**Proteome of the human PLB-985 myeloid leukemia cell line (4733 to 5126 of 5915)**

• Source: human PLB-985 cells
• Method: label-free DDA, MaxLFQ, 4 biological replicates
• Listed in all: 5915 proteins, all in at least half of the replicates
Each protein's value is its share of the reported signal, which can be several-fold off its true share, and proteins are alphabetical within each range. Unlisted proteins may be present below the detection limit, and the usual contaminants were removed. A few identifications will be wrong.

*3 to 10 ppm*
• ABCC1 – Multidrug resistance-associated protein 1
• ACOT11 – Acyl-coenzyme A thioesterase 11
• ACP2 – Lysosomal acid phosphatase
• ADAM15 – Disintegrin and metalloproteinase domain-containing protein 15
• AFF1 – AF4/FMR2 family member 1
• AGAP2 – Arf-GAP with GTPase, ANK repeat and PH domain-containing protein 2
• AGAP3 – Arf-GAP with GTPase, ANK repeat and PH domain-containing protein 3
• AGO1 – Protein argonaute-1
• AGTPBP1 – Cytosolic carboxypeptidase 1
• AIG1 – Androgen-induced gene 1 protein
• AKAP13 – A-kinase anchor protein 13
• ALDH3B1 – Aldehyde dehydrogenase family 3 member B1
• ALG12 – Dol-P-Man:Man(7)GlcNAc(2)-PP-Dol alpha-1,6-mannosyltransferase
• ALG13 – UDP-N-acetylglucosamine transferase subunit ALG13
• AMFR – E3 ubiquitin-protein ligase AMFR
• ANKRD10 – Ankyrin repeat domain-containing protein 10
• AP1S2 – AP-1 complex subunit sigma-2
• AP5Z1 – AP-5 complex subunit zeta-1
• ARID4A – AT-rich interactive domain-containing protein 4A
• ARL14EP – ARL14 effector protein
• ARL2 – ADP-ribosylation factor-like protein 2
• ARL8A – ADP-ribosylation factor-like protein 8A
• ATAD5 – ATPase family AAA domain-containing protein 5
• ATG13 – Autophagy-related protein 13
• ATG16L1 – Autophagy-related protein 16-1
• ATP11A – Phospholipid-transporting ATPase IH
• ATP11C – Phospholipid-transporting ATPase IG
• ATP23 – Mitochondrial inner membrane protease ATP23 homolog
• B3GALT6 – Beta-1,3-galactosyltransferase 6
• BANP – Protein BANP
• BAP1 – Ubiquitin carboxyl-terminal hydrolase BAP1
• BARD1 – BRCA1-associated RING domain protein 1
• BCL10 – B-cell lymphoma/leukemia 10
• BET1 – BET1 homolog
• BLOC1S4 – Biogenesis of lysosome-related organelles complex 1 subunit 4
• BLTP3B – Bridge-like lipid transfer protein family member 3B
• BPI – Bactericidal permeability-increasing protein
• BRCA1 – Breast cancer type 1 susceptibility protein
• BRF1 – Transcription factor IIIB 90 kDa subunit
• BRMS1 – Breast cancer metastasis-suppressor 1
• C15orf39 – Uncharacterized protein C15orf39
• C1orf174 – UPF0688 protein C1orf174
• C3orf38 – Uncharacterized protein C3orf38
• CAAP1 – Caspase activity and apoptosis inhibitor 1
• CACTIN – Splicing factor Cactin
• CAPN12 – Calpain-12
• CARD19 – Caspase recruitment domain-containing protein 19
• CARMIL2 – Capping protein, Arp2/3 and myosin-I linker protein 2
• CASP7 – Caspase-7
• CAVIN2 – Caveolae-associated protein 2
• CBX2 – Chromobox protein homolog 2
• CC2D1B – Coiled-coil and C2 domain-containing protein 1B
• CCPG1 – Cell cycle progression protein 1
• CD46 – Membrane cofactor protein
• CD53 – Leukocyte surface antigen CD53
• CDK5RAP1 – Mitochondrial tRNA methylthiotransferase CDK5RAP1
• CEACAM6 – Cell adhesion molecule CEACAM6
• CEBPB – CCAAT/enhancer-binding protein beta
• CEBPG – CCAAT/enhancer-binding protein gamma
• CENPB – Major centromere autoantigen B
• CENPE – Centromere-associated protein E
• CENPS – Centromere protein S
• CEP135 – Centrosomal protein of 135 kDa
• CEP250 – Centrosome-associated protein CEP250
• CEP41 – Centrosomal protein of 41 kDa
• CEP55 – Centrosomal protein of 55 kDa
• CEP78 – Centrosomal protein of 78 kDa
• CHAC2 – Glutathione-specific gamma-glutamylcyclotransferase 2
• CHPF2 – Chondroitin sulfate glucuronyltransferase
• CHUK – Inhibitor of nuclear factor kappa-B kinase subunit alpha
• CIZ1 – Cip1-interacting zinc finger protein
• CMC2 – COX assembly mitochondrial protein 2 homolog
• CNNM3 – Metal transporter CNNM3
• COMMD3 – COMM domain-containing protein 3
• COMMD6 – COMM domain-containing protein 6
• COMMD7 – COMM domain-containing protein 7
• COQ3 – Ubiquinone biosynthesis O-methyltransferase, mitochondrial
• COX19 – Cytochrome c oxidase assembly protein COX19
• CPNE3 – Copine-3
• CRBN – Protein cereblon
• CREB1/CREM – Cyclic AMP-responsive element-binding protein 1
• CRIPT – Cysteine-rich PDZ-binding protein
• CRK – Adapter molecule crk
• CSNK1E – Casein kinase I isoform epsilon
• CTU2 – Cytoplasmic tRNA 2-thiolation protein 2
• CXCR4 – C-X-C chemokine receptor type 4
• CYBC1 – Cytochrome b-245 chaperone 1
• DCP1B – mRNA-decapping enzyme 1B
• DDHD2 – Triacylglycerol hydrolase DDHD2
• DDX11 – ATP-dependent DNA helicase DDX11
• DENND10/DENND10P1 – DENN domain-containing protein 10
• DENND4A – C-myc promoter-binding protein
• DERPC – Decreased expression in renal and prostate cancer protein
• DHDDS – Dehydrodolichyl diphosphate synthase complex subunit DHDDS
• DHTKD1 – 2-oxoadipate dehydrogenase complex component E1
• DLGAP4 – Disks large-associated protein 4
• DMAC2 – Distal membrane-arm assembly complex protein 2
• DNMT3A – DNA (cytosine-5)-methyltransferase 3A
• DOCK10 – Dedicator of cytokinesis protein 10
• DSCC1 – Sister chromatid cohesion protein DCC1
• DTL – Denticleless protein homolog
• DTNBP1 – Dysbindin
• DUS2 – tRNA-dihydrouridine(20) synthase [NAD(P)+]-like
• DYNLT1 – Dynein light chain Tctex-type 1
• EEPD1 – Endonuclease/exonuclease/phosphatase family domain-containing protein 1
• EFR3A – Protein EFR3 homolog A
• EPDR1 – Mammalian ependymin-related protein 1
• ERCC4 – DNA repair endonuclease XPF
• ESS2 – Splicing factor ESS-2 homolog
• F8A1 – 40-kDa huntingtin-associated protein
• FAAP100 – Fanconi anemia core complex-associated protein 100
• FAM133B/FAM133A – Protein FAM133B
• FAM241A – Uncharacterized protein FAM241A
• FAM98C – Protein FAM98C
• FARS2 – Phenylalanine--tRNA ligase, mitochondrial
• FBRS – Probable fibrosin-1
• FBXL6 – F-box/LRR-repeat protein 6
• FBXO3 – F-box only protein 3
• FBXO4 – F-box only protein 4
• FCGR1A/FCGR1BP – High affinity immunoglobulin gamma Fc receptor I
• FHIP2A – FHF complex subunit HOOK interacting protein 2A
• FLNC – Filamin-C
• FRY – Protein furry homolog
• FUT4 – Alpha-(1,3)-fucosyltransferase 4
• GALT – Galactose-1-phosphate uridylyltransferase
• GAS7 – Growth arrest-specific protein 7
• GCAT – 2-amino-3-ketobutyrate coenzyme A ligase, mitochondrial
• GDAP2 – Ganglioside-induced differentiation-associated protein 2
• GEMIN2 – Gem-associated protein 2
• GET4 – Golgi to ER traffic protein 4 homolog
• GFER – FAD-linked sulfhydryl oxidase ALR
• GGPS1 – Geranylgeranyl pyrophosphate synthase
• GINS1 – DNA replication complex GINS protein PSF1
• GMEB1 – Glucocorticoid modulatory element-binding protein 1
• GMNN – Geminin
• GNG10/DNAJC25 – Guanine nucleotide-binding protein G(I)/G(S)/G(O) subunit gamma-10
• GOLM2 – Protein GOLM2
• GOSR2 – Golgi SNAP receptor complex member 2
• GPATCH1 – G patch domain-containing protein 1
• GPR107 – Protein GPR107
• GPSM3 – G-protein-signaling modulator 3
• GTF2H3 – General transcription factor IIH subunit 3
• GTF2H4 – General transcription factor IIH subunit 4
• GTF3C6 – General transcription factor 3C polypeptide 6
• HERC1 – Probable E3 ubiquitin-protein ligase HERC1
• HERC5 – E3 ISG15--protein ligase HERC5
• HIGD1A – HIG1 domain family member 1A, mitochondrial
• HMGCR – 3-hydroxy-3-methylglutaryl-coenzyme A reductase
• HOXD13 – Homeobox protein Hox-D13
• HSP90AA4P – Putative heat shock protein HSP 90-alpha A4
• HSPA2 – Heat shock-related 70 kDa protein 2
• IFITM2 – Interferon-induced transmembrane protein 2
• IGF1R – Insulin-like growth factor 1 receptor
• INPP4A – Inositol polyphosphate-4-phosphatase type I A
• IPCEF1 – Interactor protein for cytohesin exchange factors 1
• IRF2BPL – Probable E3 ubiquitin-protein ligase IRF2BPL
• ITPK1 – Inositol-tetrakisphosphate 1-kinase
• KANSL1 – KAT8 regulatory NSL complex subunit 1
• KBTBD4 – Kelch repeat and BTB domain-containing protein 4
• KDM5A – Lysine-specific demethylase 5A
• KDM5B – Lysine-specific demethylase 5B
• KMT2B – Histone-lysine N-methyltransferase 2B
• LAMTOR4 – Ragulator complex protein LAMTOR4
• LAPTM5 – Lysosomal-associated transmembrane protein 5
• LENG9 – Leukocyte receptor cluster member 9
• LIPA – Lysosomal acid lipase/cholesteryl ester hydrolase
• LPL – Lipoprotein lipase
• LRRC58 – Leucine-rich repeat-containing protein 58
• LRRC8C – Volume-regulated anion channel subunit LRRC8C
• LSM5 – U6 snRNA-associated Sm-like protein LSm5
• LYRM4 – LYR motif-containing protein 4
• MACO1 – Macoilin
• MAD2L2 – Mitotic spindle assembly checkpoint protein MAD2B
• MAF1 – Repressor of RNA polymerase III transcription MAF1 homolog
• MAN2A2 – Alpha-mannosidase 2x
• MAN2B2 – Epididymis-specific alpha-mannosidase
• MAP4K2 – Mitogen-activated protein kinase kinase kinase kinase 2
• MCEE – Methylmalonyl-CoA epimerase, mitochondrial
• MED18 – Mediator of RNA polymerase II transcription subunit 18
• MED22 – Mediator of RNA polymerase II transcription subunit 22
• MED7 – Mediator of RNA polymerase II transcription subunit 7
• MEN1 – Menin
• MEST – Mesoderm-specific transcript homolog protein
• METTL5 – rRNA N(6)-adenosine-methyltransferase METTL5
• MICU2 – Calcium uptake protein 2, mitochondrial
• MIS12 – Protein MIS12 homolog
• MMGT1 – ER membrane protein complex subunit 5
• MOB2 – MOB kinase activator 2
• MOV10 – Helicase MOV-10
• MPRIP – Myosin phosphatase Rho-interacting protein
• MPV17 – Mitochondrial inner membrane protein Mpv17
• MRPL35 – Large ribosomal subunit protein bL35m
• MRPS18C – Small ribosomal subunit protein bS18m
• MSL2 – E3 ubiquitin-protein ligase MSL2
• MTERF4 – Transcription termination factor 4, mitochondrial
• MTMR12 – Myotubularin-related protein 12
• MYB – Transcriptional activator Myb
• NAB2 – NGFI-A-binding protein 2
• NAGPA – N-acetylglucosamine-1-phosphodiester alpha-N-acetylglucosaminidase
• NAT1 – Arylamine N-acetyltransferase 1
• NCK2 – Cytoplasmic protein NCK2
• NDUFA11 – NADH dehydrogenase [ubiquinone] 1 alpha subcomplex subunit 11
• NEDD1 – Protein NEDD1
• NEDD4 – E3 ubiquitin-protein ligase NEDD4
• NEU1 – Sialidase-1
• NF2 – Merlin
• NFATC2IP – NFATC2-interacting protein
• NFATC3 – Nuclear factor of activated T-cells, cytoplasmic 3
• NFIC – Nuclear factor 1 C-type
• NFYB – Nuclear transcription factor Y subunit beta
• NHEJ1 – Non-homologous end-joining factor 1
• NME7 – Nucleoside diphosphate kinase homolog 7
• NMNAT1 – Nicotinamide/nicotinic acid mononucleotide adenylyltransferase 1
• NOCT – Nocturnin
• NOL12 – Nucleolar protein 12
• NOMO1 – BOS complex subunit NOMO1
• NOTCH2 – Neurogenic locus notch homolog protein 2
• NRF1 – Nuclear respiratory factor 1
• NSUN6 – tRNA (cytosine(72)-C(5))-methyltransferase NSUN6
• NTHL1 – Endonuclease III-like protein 1
• OMA1 – Metalloendopeptidase OMA1, mitochondrial
• OPTN – Optineurin
• OXNAD1 – Oxidoreductase NAD-binding domain-containing protein 1
• OXSM – 3-oxoacyl-[acyl-carrier-protein] synthase, mitochondrial
• PAPOLG – Poly(A) polymerase gamma
• PARG – Poly(ADP-ribose) glycohydrolase
• PARS2 – Probable proline--tRNA ligase, mitochondrial
• PCYOX1L – Prenylcysteine oxidase 1-like
• PDF – Peptide deformylase, mitochondrial
• PDK3 – [Pyruvate dehydrogenase (acetyl-transferring)] kinase isozyme 3, mitochondrial
• PDP1 – [Pyruvate dehydrogenase [acetyl-transferring]]-phosphatase 1, mitochondrial
• PEA15 – Astrocytic phosphoprotein PEA-15
• PECAM1 – Platelet endothelial cell adhesion molecule
• PHACTR4 – Phosphatase and actin regulator 4
• PIAS4 – E3 SUMO-protein ligase PIAS4
• PIBF1 – Progesterone-induced-blocking factor 1
• PIGN – GPI ethanolamine phosphate transferase 1
• PIK3CB – Phosphatidylinositol 4,5-bisphosphate 3-kinase catalytic subunit beta isoform
• PIK3R2 – Phosphatidylinositol 3-kinase regulatory subunit beta
• PIP4P1 – Type 1 phosphatidylinositol 4,5-bisphosphate 4-phosphatase
• PLCG1 – 1-phosphatidylinositol 4,5-bisphosphate phosphodiesterase gamma-1
• PLEKHF2 – Pleckstrin homology domain-containing family F member 2
• PLOD2 – Procollagen-lysine,2-oxoglutarate 5-dioxygenase 2
• PLSCR1 – Phospholipid scramblase 1
• PMS1 – PMS1 protein homolog 1
• POGK – Pogo transposable element with KRAB domain
• POLR2K – DNA-directed RNA polymerases I, II, and III subunit RPABC4
• POLR3F – DNA-directed RNA polymerase III subunit RPC6
• POM121C – Nuclear envelope pore membrane protein POM 121C
• POMK – Protein O-mannose kinase
• POP4 – Ribonuclease P protein subunit p29
• PPFIBP2 – Liprin-beta-2
• PPOX – Protoporphyrinogen oxidase
• PPP1R12C – Protein phosphatase 1 regulatory subunit 12C
• PPP1R21 – Protein phosphatase 1 regulatory subunit 21
• PPP2CB – Serine/threonine-protein phosphatase 2A catalytic subunit beta isoform
• PRKAR1B – cAMP-dependent protein kinase type I-beta regulatory subunit
• PRKRIP1 – PRKR-interacting protein 1
• PRMT7 – Protein arginine N-methyltransferase 7
• PRORP – Mitochondrial ribonuclease P catalytic subunit
• PSMG4 – Proteasome assembly chaperone 4
• PTDSS2 – Phosphatidylserine synthase 2
• PTEN – Phosphatidylinositol 3,4,5-trisphosphate 3-phosphatase and dual-specificity protein phosphatase PTEN
• PTGR2 – Prostaglandin reductase 2
• PTPN9 – Tyrosine-protein phosphatase non-receptor type 9
• PUDP – Pseudouridine-5'-phosphatase
• PUSL1 – tRNA pseudouridine synthase-like 1
• PXMP2 – Peroxisomal membrane protein 2
• PYROXD1 – Pyridine nucleotide-disulfide oxidoreductase domain-containing protein 1
• RABGAP1L – Rab GTPase-activating protein 1-like
• RAD54L2 – Helicase ARIP4
• RANBP10 – Ran-binding protein 10
• RARS2 – Probable arginine--tRNA ligase, mitochondrial
• RBBP9 – Serine hydrolase RBBP9
• RBL1 – Retinoblastoma-like protein 1
• RBM15B – Putative RNA-binding protein 15B
• RBMX2 – RNA-binding motif protein, X-linked 2
• RBMXL1 – RNA binding motif protein, X-linked-like-1
• RCHY1 – RING finger and CHY zinc finger domain-containing protein 1
• REEP6 – Receptor expression-enhancing protein 6
• RETREG3 – Reticulophagy regulator 3
• RICTOR – Rapamycin-insensitive companion of mTOR
• RIOK3 – Serine/threonine-protein kinase RIO3
• RNASEH1 – Ribonuclease H1
• RNF138 – E3 ubiquitin-protein ligase RNF138
• RNF5 – E3 ubiquitin-protein ligase RNF5
• RP9 – Retinitis pigmentosa 9 protein
• RPP25L – Ribonuclease P protein subunit p25-like protein
• RPS6KA4 – Ribosomal protein S6 kinase alpha-4
• RRAGA/RRAGB – Ras-related GTP-binding protein A
• RRN3 – RNA polymerase I-specific transcription initiation factor RRN3
• RUNX2 – Runt-related transcription factor 2
• RXRA – Retinoic acid receptor RXR-alpha
• RYBP – RING1 and YY1-binding protein
• SBF1 – Myotubularin-related protein 5
• SDSL – Serine dehydratase-like
• SEMA4D – Semaphorin-4D
• SFT2D2 – Vesicle transport protein SFT2B
• SIGLEC5 – Sialic acid-binding Ig-like lectin 5
• SIKE1 – Suppressor of IKBKE 1
• SINHCAF – SIN3-HDAC complex-associated factor
• SIRT1 – NAD-dependent protein deacetylase sirtuin-1
• SLAIN1 – SLAIN motif-containing protein 1
• SLC25A32 – Solute carrier family 25 member 32
• SLC30A1 – Proton-coupled zinc antiporter SLC30A1
• SLC30A7 – Zinc transporter 7
• SLC35F2 – Solute carrier family 35 member F2
• SLC44A1 – Choline transporter-like protein 1
• SLC66A2 – Solute carrier family 66 member 2
• SLC7A6 – Y+L amino acid transporter 2
• SMARCAL1 – SWI/SNF-related matrix-associated actin-dependent regulator of chromatin subfamily A-like protein 1
• SMDT1 – Essential MCU regulator, mitochondrial
• SMIM15 – Small integral membrane protein 15
• SMYD2 – N-lysine methyltransferase SMYD2
• SNX15 – Sorting nexin-15
• SPG11 – Spatacsin
• SPRYD4 – SPRY domain-containing protein 4
• SPTBN2 – Spectrin beta chain, non-erythrocytic 2
• SRXN1 – Sulfiredoxin-1
• SS18 – Protein SSXT
• SSBP3 – Single-stranded DNA-binding protein 3
• STAMBPL1 – AMSH-like protease
• STK39 – STE20/SPS1-related proline-alanine-rich protein kinase
• STX10 – Syntaxin-10
• STX3 – Syntaxin-3
• SUN1 – SUN domain-containing protein 1
• SURF2 – Surfeit locus protein 2
• SVIL – Supervillin
• TAF7 – Transcription initiation factor TFIID subunit 7
• TBC1D24 – TBC1 domain family member 24
• TBP/TBPL2 – TATA-box-binding protein
• TCF12 – Transcription factor 12
• TENT2 – Poly(A) RNA polymerase GLD2
• TGFB1 – Transforming growth factor beta-1 proprotein
• THADA – tRNA (32-2'-O)-methyltransferase regulator THADA
• THAP12 – 52 kDa repressor of the inhibitor of the protein kinase
• THEM4 – Acyl-coenzyme A thioesterase THEM4
• TIPIN – TIMELESS-interacting protein
• TJAP1 – Tight junction-associated protein 1
• TLE4 – Transducin-like enhancer protein 4
• TMED8 – Protein TMED8
• TMEM164 – Transmembrane protein 164
• TMEM201 – Transmembrane protein 201
• TMEM259 – Membralin
• TMEM68 – DGAT1/2-independent enzyme synthesizing storage lipids
• TMEM87B – Transmembrane protein 87B
• TMUB1 – Transmembrane and ubiquitin-like domain-containing protein 1
• TNFRSF8 – Tumor necrosis factor receptor superfamily member 8
• TNRC6B – Trinucleotide repeat-containing gene 6B protein
• TOMM6 – Mitochondrial import receptor subunit TOM6 homolog
• TOP3A – DNA topoisomerase 3-alpha
• TRADD – Tumor necrosis factor receptor type 1-associated DEATH domain protein
• TRAF3IP3 – TRAF3-interacting JNK-activating modulator
• TRAF6 – TNF receptor-associated factor 6
• TRAPPC1 – Trafficking protein particle complex subunit 1
• TRAPPC2L – Trafficking protein particle complex subunit 2-like protein
• TRAPPC9 – Trafficking protein particle complex subunit 9
• TSEN2 – tRNA-splicing endonuclease subunit Sen2
• TSEN54 – tRNA-splicing endonuclease subunit Sen54
• TXNDC15 – Thioredoxin domain-containing protein 15
• TYW1/TYW1B – S-adenosyl-L-methionine-dependent tRNA 4-demethylwyosine synthase TYW1
• UBE2H – Ubiquitin-conjugating enzyme E2 H
• UBL7 – Ubiquitin-like protein 7
• UBP1 – Upstream-binding protein 1
• ULK3 – Serine/threonine-protein kinase ULK3
• UQCC4 – Ubiquinol-cytochrome c reductase complex assembly factor 4
• USP1 – Ubiquitin carboxyl-terminal hydrolase 1
• USP13 – Ubiquitin carboxyl-terminal hydrolase 13
• USP32 – Ubiquitin carboxyl-terminal hydrolase 32
• VMA22 – Vacuolar ATPase assembly protein VMA22
• VPS26C – Vacuolar protein sorting-associated protein 26C
• VPS37B – Vacuolar protein sorting-associated protein 37B
• VPS41 – Vacuolar protein sorting-associated protein 41 homolog
• VTI1A – Vesicle transport through interaction with t-SNAREs homolog 1A
• WDCP – WD repeat and coiled-coil-containing protein
• WDR37 – WD repeat-containing protein 37
• WDR7 – WD repeat-containing protein 7
• WDR73 – Integrator complex assembly factor WDR73
• WDR83 – WD repeat domain-containing protein 83
• WIPI2 – WD repeat domain phosphoinositide-interacting protein 2
• XIAP – E3 ubiquitin-protein ligase XIAP
• XXYLT1 – Xyloside xylosyltransferase 1
• YIF1A – Protein YIF1A
• YIF1B – Protein YIF1B
• ZDHHC3 – Palmitoyltransferase ZDHHC3
• ZFAND5 – AN1-type zinc finger protein 5
• ZFC3H1 – Zinc finger C3H1 domain-containing protein
• ZNF131 – Zinc finger protein 131
• ZNF460 – Zinc finger protein 460
• ZNF48 – Zinc finger protein 48
• ZNF592 – Zinc finger protein 592
• ZNF687 – Zinc finger protein 687
• ZNFX1 – NFX1-type zinc finger-containing protein 1
• ZZEF1 – Zinc finger ZZ-type and EF-hand domain-containing protein 1